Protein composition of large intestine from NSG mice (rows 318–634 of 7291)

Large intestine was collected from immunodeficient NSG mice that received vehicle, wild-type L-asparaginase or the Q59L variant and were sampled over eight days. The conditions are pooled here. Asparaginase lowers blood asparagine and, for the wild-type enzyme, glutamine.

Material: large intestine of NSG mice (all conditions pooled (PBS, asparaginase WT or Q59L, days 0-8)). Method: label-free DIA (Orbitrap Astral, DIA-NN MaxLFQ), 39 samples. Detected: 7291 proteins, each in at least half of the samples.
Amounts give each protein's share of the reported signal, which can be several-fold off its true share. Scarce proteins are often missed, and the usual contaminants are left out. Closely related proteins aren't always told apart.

symbol	name	amount (ppm)
Sult1d1	Sulfotransferase 1 family member D1	540
Aoc3	Amine oxidase [copper-containing] 3	540
Pcbp1	Poly(rC)-binding protein 1	540
Ndufa10	NADH dehydrogenase [ubiquinone] 1 alpha subcomplex subunit 10, mitochondrial	540
Trim28	Transcription intermediary factor 1-beta	540
Oat	Ornithine aminotransferase, mitochondrial	540
Lcp1	Plastin-2	540
Hsp90aa1	Heat shock protein HSP 90-alpha	540
Nmes1	Normal mucosa of esophagus-specific gene 1 protein	540
Rpl38	Large ribosomal subunit protein eL38	540
Rps19	Small ribosomal subunit protein eS19	530
Pmm2	Phosphomannomutase 2	530
Gnb1	Guanine nucleotide-binding protein G(I)/G(S)/G(T) subunit beta-1	530
Anxa1	Annexin A1	530
Ppp1cb	Serine/threonine-protein phosphatase PP1-beta catalytic subunit	530
Rpl7	Large ribosomal subunit protein uL30	530
Bdh1	D-beta-hydroxybutyrate dehydrogenase, mitochondrial	530
Akr1a1	Aldo-keto reductase family 1 member A1	530
Rps4x	Small ribosomal subunit protein eS4	520
Phb1	Prohibitin 1	520
Gpx1	Glutathione peroxidase 1	520
Ugp2	UTP--glucose-1-phosphate uridylyltransferase	520
Ilk	Scaffold protein ILK	520
Rab11b	Ras-related protein Rab-11B	520
Ewsr1	RNA-binding protein EWS	520
Ctsb	Cathepsin B	520
Pdxdc1	Pyridoxal-dependent decarboxylase domain-containing protein 1	520
Cap1	Adenylyl cyclase-associated protein 1	520
Lmnb1	Lamin-B1	510
Lin7c	Protein lin-7 homolog C	510
Klc4	Kinesin light chain 4	510
Rsu1	Ras suppressor protein 1	510
Tspan8	Tetraspanin-8	510
Hnrnpf	Heterogeneous nuclear ribonucleoprotein F	510
Pdha1	Pyruvate dehydrogenase E1 component subunit alpha, somatic form, mitochondrial	500
Echs1	Enoyl-CoA hydratase, mitochondrial	500
Coro1c	Coronin-1C	500
Hspa1b/Hspa1a	Heat shock 70 kDa protein 1B	500
Stard10	START domain-containing protein 10	500
Atp2a2	Sarcoplasmic/endoplasmic reticulum calcium ATPase 2	500
Cyp2c55	Cytochrome P450 2C55	500
Hsd11b2	11-beta-hydroxysteroid dehydrogenase type 2	500
Ak2	Adenylate kinase 2, mitochondrial	500
Cct2	T-complex protein 1 subunit beta	500
Serpina3k	Serine protease inhibitor A3K	500
Cbr1	Carbonyl reductase [NADPH] 1	500
Ezr	Ezrin	500
Rpl5	Large ribosomal subunit protein uL18	490
Sod2	Superoxide dismutase [Mn], mitochondrial	490
Psme1	Proteasome activator complex subunit 1	490
H1-1	Histone H1.1	490
Vdac2	Non-selective voltage-gated ion channel VDAC2	490
Tns1	Tensin-1	490
Rpl8	Large ribosomal subunit protein uL2	490
Ppa1	Inorganic pyrophosphatase	480
Rrbp1	Ribosome-binding protein 1	480
Rps6	Small ribosomal subunit protein eS6	480
Atp5pb	ATP synthase peripheral stalk subunit b, mitochondrial	480
Ces1d	Carboxylesterase 1D	480
Fhl1	Four and a half LIM domains protein 1	480
Hibadh	3-hydroxyisobutyrate dehydrogenase, mitochondrial	480
Uqcrfs1	Cytochrome b-c1 complex subunit Rieske, mitochondrial	480
Copb2	Coatomer subunit beta'	470
Itgb1	Integrin beta-1	470
Ganab	Neutral alpha-glucosidase AB	470
Ldhb	L-lactate dehydrogenase B chain	470
Naca	Nascent polypeptide-associated complex subunit alpha, muscle-specific form	470
Rpn1	Dolichyl-diphosphooligosaccharide--protein glycosyltransferase subunit 1	470
Postn	Periostin	470
Psma6	Proteasome subunit alpha type-6	470
Hdlbp	Vigilin	470
Nme2	Nucleoside diphosphate kinase B	470
Ube2n	Ubiquitin-conjugating enzyme E2 N	470
Ndufb10	NADH dehydrogenase [ubiquinone] 1 beta subcomplex subunit 10	470
Sorbs2	Sorbin and SH3 domain-containing protein 2	470
Copa	Coatomer subunit alpha	470
Gne	Bifunctional UDP-N-acetylglucosamine 2-epimerase/N-acetylmannosamine kinase	460
Ube2v2	Ubiquitin-conjugating enzyme E2 variant 2	460
Hnrnpl	Heterogeneous nuclear ribonucleoprotein L	460
Fus	RNA-binding protein FUS	460
Pdia6	Protein disulfide-isomerase A6	460
Akr1c13	Aldo-keto reductase family 1 member C13	460
Atic	Bifunctional purine biosynthesis protein ATIC	460
Tubb5	Tubulin beta-5 chain	460
Ehd2	EH domain-containing protein 2	460
Rpl21	Large ribosomal subunit protein eL21	460
Rpl35	Large ribosomal subunit protein uL29	450
Ndufs8	NADH dehydrogenase [ubiquinone] iron-sulfur protein 8, mitochondrial	450
Aldob	Fructose-bisphosphate aldolase B	450
Hyou1	Hypoxia up-regulated protein 1	450
Hnrnph1	Heterogeneous nuclear ribonucleoprotein H	450
Psmb6	Proteasome subunit beta type-6	450
Ddx3y	ATP-dependent RNA helicase DDX3Y	450
Tm9sf2	Transmembrane 9 superfamily member 2	450
Pa2g4	Proliferation-associated protein 2G4	450
Uqcrb	Cytochrome b-c1 complex subunit 7	450
Rab6a	Ras-related protein Rab-6A	450
Immt	MICOS complex subunit Mic60	450
Fbl	rRNA 2'-O-methyltransferase fibrillarin	440
Srsf1	Serine/arginine-rich splicing factor 1	440
Ddost	Dolichyl-diphosphooligosaccharide--protein glycosyltransferase 48 kDa subunit	440
Ahnak2	AHNAK nucleoprotein 2	440
Acsf2	Medium-chain acyl-CoA ligase ACSF2, mitochondrial	440
Hk1	Hexokinase-1	440
Sh3bgrl2	SH3 domain-binding glutamic acid-rich-like protein 2	430
Eef1d	Elongation factor 1-delta	430
Mpst	3-mercaptopyruvate sulfurtransferase	430
Eef1g	Elongation factor 1-gamma	430
Anxa11	Annexin A11	430
Cyb5a	Cytochrome b5	430
Ndufa13	NADH dehydrogenase [ubiquinone] 1 alpha subcomplex subunit 13	430
Capzb	F-actin-capping protein subunit beta	430
Prkcsh	Glucosidase 2 subunit beta	430
Tpm4	Tropomyosin alpha-4 chain	430
Snrnp70	U1 small nuclear ribonucleoprotein 70 kDa	430
Rpl3	Large ribosomal subunit protein uL3	430
Ndufs1	NADH-ubiquinone oxidoreductase 75 kDa subunit, mitochondrial	430
Ube2l3	Ubiquitin-conjugating enzyme E2 L3	420
Sfpq	Splicing factor, proline- and glutamine-rich	420
Cryl1	Lambda-crystallin homolog	420
Psmb7	Proteasome subunit beta type-7	420
Cavin2	Caveolae-associated protein 2	420
Slc12a2	Solute carrier family 12 member 2	420
Hspa4	Heat shock 70 kDa protein 4	420
Tm9sf4	Transmembrane 9 superfamily member 4	420
Marcks	Myristoylated alanine-rich C-kinase substrate	420
Ndufs4	NADH dehydrogenase [ubiquinone] iron-sulfur protein 4, mitochondrial	420
Fkbp2	Peptidyl-prolyl cis-trans isomerase FKBP2	420
Eef1b	Elongation factor 1-beta	420
Pcbd1	Pterin-4-alpha-carbinolamine dehydratase	410
Ywhaq	14-3-3 protein theta	410
Sars1	Serine--tRNA ligase, cytoplasmic	410
Ndufa12	NADH dehydrogenase [ubiquinone] 1 alpha subcomplex subunit 12	410
Col6a3	Collagen alpha-3(VI) chain	410
Synpo2	Synaptopodin-2	410
Fbp2	Fructose-1,6-bisphosphatase isozyme 2	410
Papss1	Bifunctional 3'-phosphoadenosine 5'-phosphosulfate synthase 1	410
Rps7	Small ribosomal subunit protein eS7	410
Cdc42	Cell division control protein 42 homolog	410
Decr1	2,4-dienoyl-CoA reductase [(3E)-enoyl-CoA-producing], mitochondrial	410
Papss2	Bifunctional 3'-phosphoadenosine 5'-phosphosulfate synthase 2	410
Ndufa9	NADH dehydrogenase [ubiquinone] 1 alpha subcomplex subunit 9, mitochondrial	410
Myh14	Myosin-14	400
Psma5	Proteasome subunit alpha type-5	400
Ddx17	Probable ATP-dependent RNA helicase DDX17	400
Sar1b	Small COPII coat GTPase SAR1B	400
B2m	Beta-2-microglobulin	400
Muc2	Mucin-2	400
Srsf6	Serine/arginine-rich splicing factor 6	400
Suclg2	Succinate--CoA ligase [GDP-forming] subunit beta, mitochondrial	400
Ndufs2	NADH dehydrogenase [ubiquinone] iron-sulfur protein 2, mitochondrial	400
Rpn2	Dolichyl-diphosphooligosaccharide--protein glycosyltransferase subunit 2	400
Lta4h	Leukotriene A-4 hydrolase	400
Rps23	Small ribosomal subunit protein uS12	390
Rpl27	Large ribosomal subunit protein eL27	390
Nt5c	5'(3')-deoxyribonucleotidase, cytosolic type	390
Rpl35a	Large ribosomal subunit protein eL33	390
Carhsp1	Calcium-regulated heat stable protein 1	390
Nedd8	Ubiquitin-like protein NEDD8	390
Prelp	Prolargin	390
Sumo2	Small ubiquitin-related modifier 2	390
Idh3b	Isocitrate dehydrogenase [NAD] subunit, mitochondrial	390
Hnrnpa0	Heterogeneous nuclear ribonucleoprotein A0	390
Rbm3	RNA-binding protein 3	390
Khsrp	Far upstream element-binding protein 2	390
Psmb4	Proteasome subunit beta type-4	390
Rtl1	Retrotransposon-like protein 1	390
Arpc5	Actin-related protein 2/3 complex subunit 5	390
Macroh2a1	Core histone macro-H2A.1	390
Vdac1	Non-selective voltage-gated ion channel VDAC1	390
Acly	ATP-citrate synthase	390
Scin	Scinderin	390
Rnh1	Ribonuclease inhibitor	380
Ass1	Argininosuccinate synthase	380
Rpl28	Large ribosomal subunit protein eL28	380
Hspg2	Basement membrane-specific heparan sulfate proteoglycan core protein	380
Ctnna1	Catenin alpha-1	380
Gstt3	Glutathione S-transferase theta-3	370
Txnl1	Thioredoxin-like protein 1	370
Rpl24	Large ribosomal subunit protein eL24	370
Iqgap1	Ras GTPase-activating-like protein IQGAP1	370
Zyx	Zyxin	370
Ddt	D-dopachrome decarboxylase	370
Copb1	Coatomer subunit beta	370
Vat1	Synaptic vesicle membrane protein VAT-1 homolog	370
Atox1	Copper transport protein ATOX1	370
Ugt1a7	UDP-glucuronosyltransferase 1A7	360
Psma3	Proteasome subunit alpha type-3	360
Canx	Calnexin	360
Prkar2a	cAMP-dependent protein kinase type II-alpha regulatory subunit	360
Tgfb1i1	Transforming growth factor beta-1-induced transcript 1 protein	360
Impa1	Inositol monophosphatase 1	360
Dlat	Dihydrolipoyllysine-residue acetyltransferase component of pyruvate dehydrogenase complex, mitochondrial	360
Anp32a	Acidic leucine-rich nuclear phosphoprotein 32 family member A	360
Ptbp1	Polypyrimidine tract-binding protein 1	360
Slc25a11	Mitochondrial 2-oxoglutarate/malate carrier protein	360
Cope	Coatomer subunit epsilon	360
Ctsd	Cathepsin D	360
Q91V76	Ester hydrolase C11orf54 homolog	360
Ppp1r12b	Protein phosphatase 1 regulatory subunit 12B	360
Psmb1	Proteasome subunit beta type-1	350
Tpd52	Tumor protein D52	350
Ndufb5	NADH dehydrogenase [ubiquinone] 1 beta subcomplex subunit 5, mitochondrial	350
Rab5a	Ras-related protein Rab-5A	350
Mydgf	Myeloid-derived growth factor	350
Cyc1	Cytochrome c1, heme protein, mitochondrial	350
Bsg	Basigin	350
Hmgb2	High mobility group protein B2	350
Aifm1	Apoptosis-inducing factor 1, mitochondrial	350
Acadvl	Very long-chain specific acyl-CoA dehydrogenase, mitochondrial	350
Usp5	Ubiquitin carboxyl-terminal hydrolase 5	350
Ndufa6	NADH dehydrogenase [ubiquinone] 1 alpha subcomplex subunit 6	350
Dlst	Dihydrolipoyllysine-residue succinyltransferase component of 2-oxoglutarate dehydrogenase complex, mitochondrial	340
Ddx5	Probable ATP-dependent RNA helicase DDX5	340
Ppp1r12a	Protein phosphatase 1 regulatory subunit 12A	340
Eif4b	Eukaryotic translation initiation factor 4B	340
Plgrkt	Plasminogen receptor (KT)	340
Syncrip	Heterogeneous nuclear ribonucleoprotein Q	340
Aco1	Cytoplasmic aconitate hydratase	340
Cpt2	Carnitine O-palmitoyltransferase 2, mitochondrial	340
Ndufa8	NADH dehydrogenase [ubiquinone] 1 alpha subcomplex subunit 8	340
Ndufs7	NADH dehydrogenase [ubiquinone] iron-sulfur protein 7, mitochondrial	340
Eci1	Enoyl-CoA delta isomerase 1, mitochondrial	330
Rab2a	Ras-related protein Rab-2A	330
Apoa1	Apolipoprotein A-I	330
Prdx3	Thioredoxin-dependent peroxide reductase, mitochondrial	330
Mrpl12	Large ribosomal subunit protein bL12m	330
Psma1	Proteasome subunit alpha type-1	330
Cltb	Clathrin light chain B	330
Cstb	Cystatin-B	330
Vps35	Vacuolar protein sorting-associated protein 35	330
Eif6	Eukaryotic translation initiation factor 6	330
Slc25a24	Mitochondrial adenyl nucleotide antiporter SLC25A24	330
Ssr1	Translocon-associated protein subunit alpha	330
Ndufv1	NADH dehydrogenase [ubiquinone] flavoprotein 1, mitochondrial	330
Rab7a	Ras-related protein Rab-7a	320
Map4	Microtubule-associated protein 4	320
Rap1b	Ras-related protein Rap-1b	320
Arpc1b	Actin-related protein 2/3 complex subunit 1B	320
Ap1b1	AP-1 complex subunit beta-1	320
Ndufa11	NADH dehydrogenase [ubiquinone] 1 alpha subcomplex subunit 11	320
Rab33b	Ras-related protein Rab-33B	320
Glod4	Glyoxalase domain-containing protein 4	320
Rpl36	Large ribosomal subunit protein eL36	320
Col6a2	Collagen alpha-2(VI) chain	320
Evpl	Envoplakin	320
Ivd	Isovaleryl-CoA dehydrogenase, mitochondrial	320
Hdgf	Hepatoma-derived growth factor	320
Serpinh1	Serpin H1	320
Suclg1	Succinate--CoA ligase [ADP/GDP-forming] subunit alpha, mitochondrial	320
Sucla2	Succinate--CoA ligase [ADP-forming] subunit beta, mitochondrial	320
Acaa1a	3-ketoacyl-CoA thiolase A, peroxisomal	320
Cmas	N-acylneuraminate cytidylyltransferase	320
Bphl	Serine hydrolase BPHL	310
Tmpo	Lamina-associated polypeptide 2, isoforms alpha/zeta	310
Hsd17b10	3-hydroxyacyl-CoA dehydrogenase type-2	310
Scp2	Sterol carrier protein 2	310
Ndufb3	NADH dehydrogenase [ubiquinone] 1 beta subcomplex subunit 3	310
Sh3bgrl	Adapter Sh3bgrl	310
Pabpc1	Polyadenylate-binding protein 1	310
Nono	Non-POU domain-containing octamer-binding protein	310
Ndufb8	NADH dehydrogenase [ubiquinone] 1 beta subcomplex subunit 8, mitochondrial	310
Ctnnd1	Catenin delta-1	310
Mgst3	Glutathione S-transferase 3, mitochondrial	310
Mcam	Cell surface glycoprotein MUC18	310
Glrx3	Glutaredoxin-3	310
Anp32b	Acidic leucine-rich nuclear phosphoprotein 32 family member B	310
Prph	Peripherin	310
Rad23b	UV excision repair protein RAD23 homolog B	310
Pgm2	Phosphopentomutase	310
Golm1	Golgi membrane protein 1	310
Smtn	Smoothelin	310
Psmb5	Proteasome subunit beta type-5	310
Serpina1a/Serpina1c	Alpha-1-antitrypsin 1-1	310
Aldh9a1	4-trimethylaminobutyraldehyde dehydrogenase	300
Gcg	Pro-glucagon	300
Vdac3	Non-selective voltage-gated ion channel VDAC3	300
Ppp1r12c	Protein phosphatase 1 regulatory subunit 12C	300
Fasn	Fatty acid synthase	300
Tardbp	TAR DNA-binding protein 43	300
Lrrc59	Leucine-rich repeat-containing protein 59	300
Atp6v1e1	V-type proton ATPase subunit E 1	300
Dpysl3	Dihydropyrimidinase-related protein 3	300
Ugt1a6	UDP-glucuronosyltransferase 1A6	300
Ddx39b	Spliceosome RNA helicase Ddx39b	300
Srsf3	Serine/arginine-rich splicing factor 3	300
Septin11	Septin-11	300
Gmppb	Mannose-1-phosphate guanylyltransferase catalytic subunit beta	300
Snrpd2	Small nuclear ribonucleoprotein Sm D2	300
Lgals1	Galectin-1	300
Pcbp2	Poly(rC)-binding protein 2	300
Pgp	Glycerol-3-phosphate phosphatase	300
Mat2a	S-adenosylmethionine synthase isoform type-2	290
Ndufb6	NADH dehydrogenase [ubiquinone] 1 beta subcomplex subunit 6	290
Gpx3	Glutathione peroxidase 3	290
Dnpep	Aspartyl aminopeptidase	290
Ca3	Carbonic anhydrase 3	290
Ppp1r1b	Protein phosphatase 1 regulatory subunit 1B	290
Pnp	Purine nucleoside phosphorylase	290
Uap1	UDP-N-acetylhexosamine pyrophosphorylase	290
Adk	Adenosine kinase	290
Eif2s1	Eukaryotic translation initiation factor 2 subunit 1	290
Cbx3	Chromobox protein homolog 3	290
Calu	Calumenin	280
Clybl	Citramalyl-CoA lyase, mitochondrial	280
Pdlim5	PDZ and LIM domain protein 5	280
Cct6a	T-complex protein 1 subunit zeta	280
Sult1b1	Sulfotransferase 1B1	280
Kpnb1	Importin subunit beta-1	280
Gdi1	Rab GDP dissociation inhibitor alpha	280
Cotl1	Coactosin-like protein	280
Sord	Sorbitol dehydrogenase	280
Akr1c14	3-alpha-hydroxysteroid dehydrogenase type 1	280
Dnajc3	DnaJ homolog subfamily C member 3	280
Rpl10	Large ribosomal subunit protein uL16	280
Ak3	GTP:AMP phosphotransferase AK3, mitochondrial	280
Twf1	Twinfilin-1	280